== Ogt – UDP-N-acetylglucosamine--peptide N-acetylglucosaminyltransferase 110 kDa subunit, Rattus norvegicus ==

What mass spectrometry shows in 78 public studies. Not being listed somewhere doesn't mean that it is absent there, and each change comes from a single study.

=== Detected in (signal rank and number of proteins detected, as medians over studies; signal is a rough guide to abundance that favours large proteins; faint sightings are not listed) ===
* visual cortex; no. 230 of 1900 (1 study)
* lateral septum; no. 370 of 3800 (1 study)
* frontal cortex; no. 550 of 5800 (2 studies, 320 to 780)
* cortical neurons; no. 500 of 4700 (1 study)
* heart primordium; no. 630 of 7200 (1 study)
* thymus; no. 470 of 3800 (1 study)
* medial prefrontal cortex; no. 560 of 4500 (1 study)
* neurointermediate lobe of pituitary; no. 760 of 7400 (2 studies, 700 to 800)
* medial amygdala; no. 620 of 4500 (1 study)
* primitive heart tube; no. 820 of 7100 (1 study)
* neocortex; no. 630 of 3300 (1 study)
* hippocampus; no. 750 of 4000 (9 studies, middle half 640 to 790)
* nucleus accumbens; no. 1000 of 5900 (2 studies, 960 to 1100)
* brain; no. 820 of 3200 (9 studies, middle half 700 to 980)
* cerebellum molecular layer; no. 1100 of 5100 (1 study)
* INS-1 832/13 cells; no. 840 of 3200 (1 study)
* oligodendrocyte precursor cells; no. 950 of 3400 (1 study)
* INS-1 cells; no. 1200 of 5000 (1 study)
* left ventricle; no. 1300 of 5400 (1 study)
* INS-1E cells; no. 1400 of 6300 (2 studies, 1000 to 1700)
* right atrium; no. 1300 of 5700 (1 study)
* RCS cells; no. 1000 of 3400 (1 study)
* right ventricle; no. 1300 of 5300 (1 study)
* cerebellar white matter; no. 1300 of 4900 (1 study)
* left atrium; no. 1300 of 5600 (1 study)
* heart ventricle; no. 830 of 2100 (1 study)
* PC12 cells; no. 1100 of 3600 (3 studies, 690 to 1700)
* heart; no. 1300 of 4400 (7 studies, 890 to 2600)
* R28 cells; no. 1300 of 4200 (1 study)
* heart left ventricle; no. 1200 of 3400 (3 studies, 950 to 2400)
* NR8383 macrophages; no. 760 of 1300 (1 study)
* Sertoli cells; no. 1400 of 4400 (1 study)
* trigeminal ganglion; no. 1600 of 4800 (1 study)
* C6 cells; no. 850 of 1300 (1 study)
* spinal cord; no. 1800 of 5500 (4 studies, 1300 to 2200)
* NR8383 cells; no. 1400 of 3700 (2 studies, 930 to 1900)
* kidney; no. 1700 of 5100 (5 studies, 1500 to 2700)
* cardiomyocytes; no. 1700 of 4700 (2 studies, 1200 to 2200)
* spleen; no. 1400 of 2600 (1 study)
* ovary; no. 1500 of 2400 (1 study)
* skeletal muscle; no. 1600 of 2600 (2 studies, 970 to 2200)
* lung; no. 2300 of 5100 (3 studies, 1900 to 3000)
* bone marrow mesenchymal stromal cells; no. 2900 of 7300 (1 study)
* submandibular gland; no. 2400 of 4700 (1 study)
* prostate; no. 2100 of 3900 (1 study)
* liver; no. 2200 of 4100 (4 studies, 1700 to 3100)
* cerebral cortex; no. 2700 of 3900 (1 study)
* kidney tubules; no. 3400 of 5900 (1 study)
* atrial cardiomyocytes; no. 2900 of 4400 (1 study)
* glomerulus; no. 3800 of 6200 (1 study)

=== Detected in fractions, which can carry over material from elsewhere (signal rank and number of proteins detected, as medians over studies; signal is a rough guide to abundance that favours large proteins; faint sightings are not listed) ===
* frontal cortex, synaptosomes; no. 330 of 6700 (1 study)
* cultured neurons, membranes; no. 250 of 2300 (1 study)
* hippocampus, synaptosomes; no. 580 of 2100 (1 study)
* INS-1E cells, membranes; no. 1800 of 9300 (1 study)
* INS-1E cells, nucleus; no. 1800 of 9300 (1 study)
* INS-1E cells, cytoplasm; no. 1600 of 6800 (1 study)
* L6 myoblasts, membranes; no. 1500 of 6200 (1 study)

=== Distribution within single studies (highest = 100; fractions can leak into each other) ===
* brain 100, skeletal muscle 45, heart 27, spleen 24, down to testis 7

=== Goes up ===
* 3 days of differentiation vs undifferentiated myoblasts — membrane-enriched fraction of rat L6 myoblast cell line differentiated into myotubes — 1.4-fold (n=3)
* 7-day myotubes vs undifferentiated myoblasts — membrane-enriched fraction of rat L6 myoblast cell line differentiated into myotubes — 1.6-fold (n=3)

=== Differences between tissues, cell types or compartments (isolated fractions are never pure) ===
* defect callus with scaffold vs contralateral bone, non-diabetic rats, 21 days — femoral bone tissue of rats — 1.4-fold lower (n=4)
* defect callus with scaffold vs contralateral bone, diabetic rats, 21 days — femoral bone tissue of rats — 1.7-fold lower (n=4)
* liver vs brain — Rattus norvegicus — 8.8-fold lower (n=8, technical repeats)
* testis vs kidney — Rattus norvegicus — 2-fold lower (n=4)